HOXC12, Homeobox protein Hox-C12 in Homo sapiens [P31275]

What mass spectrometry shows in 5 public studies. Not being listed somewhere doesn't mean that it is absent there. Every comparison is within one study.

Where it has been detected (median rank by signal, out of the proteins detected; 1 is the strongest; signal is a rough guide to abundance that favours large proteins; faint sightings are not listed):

KYSE-270 cells — no. 5700 of 8300 (1 study)
prostate cancer cells — no. 6200 of 9600 (1 study)

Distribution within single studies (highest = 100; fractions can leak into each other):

HCC1419 cells 100, HCC38 cells 80, MDA-MB-157 cells 60, HCC1143 cells 54, down to CAL-51 cells 22
HCC1599 cells 100, MDA-MB-468 cells 36, BT-549 cells 29, SUM185PE cells 19, down to HCC1937 cells 15

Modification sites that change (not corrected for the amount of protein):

S192 phosphorylation (P31275): 10% serum (10 min) vs untreated — human HaCaT cells — 1.6-fold higher (n=4)